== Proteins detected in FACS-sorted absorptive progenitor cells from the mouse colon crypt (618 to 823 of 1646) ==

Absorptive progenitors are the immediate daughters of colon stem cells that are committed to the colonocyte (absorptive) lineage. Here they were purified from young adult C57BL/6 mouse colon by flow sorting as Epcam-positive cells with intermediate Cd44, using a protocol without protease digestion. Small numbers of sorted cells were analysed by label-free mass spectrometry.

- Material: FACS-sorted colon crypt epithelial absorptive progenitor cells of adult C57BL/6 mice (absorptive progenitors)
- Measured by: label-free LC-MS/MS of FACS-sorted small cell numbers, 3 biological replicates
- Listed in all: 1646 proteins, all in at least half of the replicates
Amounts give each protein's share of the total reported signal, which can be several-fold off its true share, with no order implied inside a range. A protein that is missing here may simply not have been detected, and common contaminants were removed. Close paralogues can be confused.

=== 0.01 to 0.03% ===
gene name,name
Acad9,"Complex I assembly factor ACAD9, mitochondrial"
Acin1,Apoptotic chromatin condensation inducer in the nucleus
Acot7,Cytosolic acyl coenzyme A thioester hydrolase
Acss1,"Acetyl-coenzyme A synthetase 2-like, mitochondrial"
Actr3,Actin-related protein 3
Add1,Alpha-adducin
Aimp1,Aminoacyl tRNA synthase complex-interacting multifunctional protein 1
Akr7a2,Aflatoxin B1 aldehyde reductase member 2
Aldh1l1,Cytosolic 10-formyltetrahydrofolate dehydrogenase
Anp32a,Acidic leucine-rich nuclear phosphoprotein 32 family member A
Anxa5,Annexin A5
Apool,MICOS complex subunit Mic27
Arpc3,Actin-related protein 2/3 complex subunit 3
ATAD3_MOUSE,ATPase family AAA domain-containing protein 3
Atp2b1,Plasma membrane calcium-transporting ATPase 1
Atp5mg,"ATP synthase F(0) complex subunit g, mitochondrial"
Atp6v1a,V-type proton ATPase catalytic subunit A
Banf1,Barrier-to-autointegration factor
Blvrb,Flavin reductase (NADPH)
Btf3,Transcription factor BTF3
Calu,Calumenin
Capza1,F-actin-capping protein subunit alpha-1
Ccar2,Cell cycle and apoptosis regulator protein 2
Cd2ap,CD2-associated protein
Cdv3,Protein CDV3
Cenpv,Centromere protein V
Chmp4b,Charged multivesicular body protein 4b
Ckap4,Cytoskeleton-associated protein 4
Clint1,Clathrin interactor 1
Cltb,Clathrin light chain B
Cluh,Clustered mitochondria protein homolog
Clybl,"Citramalyl-CoA lyase, mitochondrial"
Cope,Coatomer subunit epsilon
Copz1,Coatomer subunit zeta-1
Coq9,"Ubiquinone biosynthesis protein COQ9, mitochondrial"
Cotl1,Coactosin-like protein
Csnk2a1,Casein kinase II subunit alpha
Csrp2,Cysteine and glycine-rich protein 2
Ctsd,Cathepsin D
Cttn,Src substrate cortactin
Dctn2,Dynactin subunit 2
Ddx1,ATP-dependent RNA helicase DDX1
Des,Desmin
Dhrs4,Dehydrogenase/reductase SDR family member 4
Dnaja1,DnaJ homolog subfamily A member 1
Dpp3,Dipeptidyl peptidase 3
Dpy30,Protein dpy-30 homolog
Ech1,"Delta(3,5)-Delta(2,4)-dienoyl-CoA isomerase, mitochondrial"
Eef1b,Elongation factor 1-beta
Eftud2,116 kDa U5 small nuclear ribonucleoprotein component
Eif1/Eif1b,Eukaryotic translation initiation factor 1
Eif2a,Eukaryotic translation initiation factor 2A
Eif2s1,Eukaryotic translation initiation factor 2 subunit 1
Eif3c,Eukaryotic translation initiation factor 3 subunit C
Eif3g,Eukaryotic translation initiation factor 3 subunit G
Eif3i,Eukaryotic translation initiation factor 3 subunit I
Eif4b,Eukaryotic translation initiation factor 4B
Eif6,Eukaryotic translation initiation factor 6
Epb41l3,Band 4.1-like protein 3
Erp29,Endoplasmic reticulum resident protein 29
Fabp2,"Fatty acid-binding protein, intestinal"
FAM120A,Constitutive coactivator of PPAR-gamma-like protein 1
Fkbp1a,Peptidyl-prolyl cis-trans isomerase FKBP1A
Fkbp2,Peptidyl-prolyl cis-trans isomerase FKBP2
Fubp1,Far upstream element-binding protein 1
Fus,RNA-binding protein FUS
Galnt7,N-acetylgalactosaminyltransferase 7
Gars1,Glycine--tRNA ligase
Gart,Trifunctional purine biosynthetic protein adenosine-3
Glod4,Glyoxalase domain-containing protein 4
Glrx5,"Glutaredoxin-related protein 5, mitochondrial"
Gng12,Guanine nucleotide-binding protein G(I)/G(S)/G(O) subunit gamma-12
Gpa33,Cell surface A33 antigen
Gsta3,Glutathione S-transferase A3
Hdac1,Histone deacetylase 1
Hmga1,High mobility group protein HMG-I/HMG-Y
Hnrnpul2,Heterogeneous nuclear ribonucleoprotein U-like protein 2
Hsd17b12,Very-long-chain 3-oxoacyl-CoA reductase
Hspa1a/Hspa1b,Heat shock 70 kDa protein 1A
Hsph1,Heat shock protein 105 kDa
Iars2,"Isoleucine--tRNA ligase, mitochondrial"
Impdh2,Inosine-5'-monophosphate dehydrogenase 2
Isyna1,Inositol-3-phosphate synthase 1
Itga6,Integrin alpha-6
Lman1,Protein ERGIC-53
Lta4h,Leukotriene A-4 hydrolase
Map2k1,Dual specificity mitogen-activated protein kinase kinase 1
Mapk1,Mitogen-activated protein kinase 1
Marcks,Myristoylated alanine-rich C-kinase substrate
Mat2a,S-adenosylmethionine synthase isoform type-2
Mcm4,DNA replication licensing factor MCM4
Mcm5,DNA replication licensing factor MCM5
Mcm6,DNA replication licensing factor MCM6
Mcm7,DNA replication licensing factor MCM7
MIA3_MOUSE,Melanoma inhibitory activity protein 3
Mlec,Malectin
Msra,Mitochondrial peptide methionine sulfoxide reductase
Mta2,Metastasis-associated protein MTA2
Mtarc2,Mitochondrial amidoxime reducing component 2
Mtdh,Protein LYRIC
Mylk,"Myosin light chain kinase, smooth muscle"
Nasp,Nuclear autoantigenic sperm protein
Ndufa13,NADH dehydrogenase [ubiquinone] 1 alpha subcomplex subunit 13
Ndufa5,NADH dehydrogenase [ubiquinone] 1 alpha subcomplex subunit 5
Ndufa6,NADH dehydrogenase [ubiquinone] 1 alpha subcomplex subunit 6
Ndufb11,"NADH dehydrogenase [ubiquinone] 1 beta subcomplex subunit 11, mitochondrial"
Ndufb3,NADH dehydrogenase [ubiquinone] 1 beta subcomplex subunit 3
Ndufb6,NADH dehydrogenase [ubiquinone] 1 beta subcomplex subunit 6
Nedd8,Ubiquitin-like protein NEDD8
Nherf1,Na(+)/H(+) exchange regulatory cofactor NHE-RF1
Nsfl1c,NSFL1 cofactor p47
Pafah1b3,Platelet-activating factor acetylhydrolase IB subunit alpha1
Pak2,Serine/threonine-protein kinase PAK 2
Pccb,"Propionyl-CoA carboxylase beta chain, mitochondrial"
PCTL_MOUSE,PCTP-like protein
Pgm1,Phosphoglucomutase-1
Pgrmc1,Membrane-associated progesterone receptor component 1
Plekha6,Pleckstrin homology domain-containing family A member 6
Plin3,Perilipin-3
Pmm2,Phosphomannomutase 2
Pnp,Purine nucleoside phosphorylase
Por,NADPH--cytochrome P450 reductase
Ppa2,"Inorganic pyrophosphatase 2, mitochondrial"
Ppif,"Peptidyl-prolyl cis-trans isomerase F, mitochondrial"
Psmb1,Proteasome subunit beta type-1
Psmb4,Proteasome subunit beta type-4
Psmc1,26S proteasome regulatory subunit 4
Psmc3,26S proteasome regulatory subunit 6A
Psmc5,26S proteasome regulatory subunit 8
Psmc6,26S proteasome regulatory subunit 10B
Psmd7,26S proteasome non-ATPase regulatory subunit 7
Pycr3,Pyrroline-5-carboxylate reductase 3
Q91V76,Ester hydrolase C11orf54 homolog
Rab1b,Ras-related protein Rab-1B
Rab8a,Ras-related protein Rab-8A
Ranbp1,Ran-specific GTPase-activating protein
Rap1b/Rap1a,Ras-related protein Rap-1b
Rbbp4,Histone-binding protein RBBP4
Rbm14,RNA-binding protein 14
Rbm39,RNA-binding protein 39
Rcc1,Regulator of chromosome condensation
Rcc2,Protein RCC2
Rnh1,Ribonuclease inhibitor
Rnpep,Aminopeptidase B
Rpl10,Large ribosomal subunit protein uL16
Rpl18a,Large ribosomal subunit protein eL20
Rpl35a,Large ribosomal subunit protein eL33
Rsl1d1,Ribosomal L1 domain-containing protein 1
Sec31a,Protein transport protein Sec31A
Sf3a3,Splicing factor 3A subunit 3
Slirp,"SRA stem-loop-interacting RNA-binding protein, mitochondrial"
Smc1a,Structural maintenance of chromosomes protein 1A
Snrnp200,U5 small nuclear ribonucleoprotein 200 kDa helicase
Snrnp70,U1 small nuclear ribonucleoprotein 70 kDa
Snrpb/Snrpn,Small nuclear ribonucleoprotein-associated protein B
Snrpd2,Small nuclear ribonucleoprotein Sm D2
Snrpd3,Small nuclear ribonucleoprotein Sm D3
Snx3,Sorting nexin-3
Spr,Sepiapterin reductase
Srsf10,Serine/arginine-rich splicing factor 10
Ssr1,Translocon-associated protein subunit alpha
Ssr4,Translocon-associated protein subunit delta
Stt3a,Dolichyl-diphosphooligosaccharide--protein glycosyltransferase subunit STT3A
Sult1a1,Sulfotransferase 1A1
Tars1,"Threonine--tRNA ligase 1, cytoplasmic"
Tcof1,Treacle protein
Thrap3,Thyroid hormone receptor-associated protein 3
Timm13,Mitochondrial import inner membrane translocase subunit Tim13
Timm50,Mitochondrial import inner membrane translocase subunit TIM50
Tjp2,Tight junction protein 2
Tmsb4x,Thymosin beta-4
Tpm1,Tropomyosin alpha-1 chain
Tpm4,Tropomyosin alpha-4 chain
Tuba4a,Tubulin alpha-4A chain
Txnl1,Thioredoxin-like protein 1
Ube2v1,Ubiquitin-conjugating enzyme E2 variant 1
Upf1,Regulator of nonsense transcripts 1
Usp5,Ubiquitin carboxyl-terminal hydrolase 5
Vamp3,Vesicle-associated membrane protein 3
Vapb,Vesicle-associated membrane protein-associated protein B
Vim,Vimentin

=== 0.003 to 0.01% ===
symbol,protein
Acox1,Peroxisomal acyl-coenzyme A oxidase 1
Coro1c,Coronin-1C
Cstb,Cystatin-B
Dhx15,ATP-dependent RNA helicase DHX15
Dync1i2,Cytoplasmic dynein 1 intermediate chain 2
Gna11,Guanine nucleotide-binding protein subunit alpha-11
Hcfc1,Host cell factor 1
Itgb1,Integrin beta-1
Klk1,Kallikrein-1
Lin7c/Lin7a,Protein lin-7 homolog C
Mcm2,DNA replication licensing factor MCM2
Nudc,Nuclear migration protein nudC
Pcnp,PEST proteolytic signal-containing nuclear protein
Pgm3,Phosphoacetylglucosamine mutase
Ptrh2,"Peptidyl-tRNA hydrolase 2, mitochondrial"
Purb,Transcriptional regulator protein Pur-beta
Rars1,"Arginine--tRNA ligase, cytoplasmic"
Snu13,NHP2-like protein 1
Sod2,"Superoxide dismutase [Mn], mitochondrial"
Strap,Serine-threonine kinase receptor-associated protein
Timm8a1,Mitochondrial import inner membrane translocase subunit Tim8 A
Tm9sf4,Transmembrane 9 superfamily member 4
Uap1,UDP-N-acetylhexosamine pyrophosphorylase
Vasp,Vasodilator-stimulated phosphoprotein
Vwa8,von Willebrand factor A domain-containing protein 8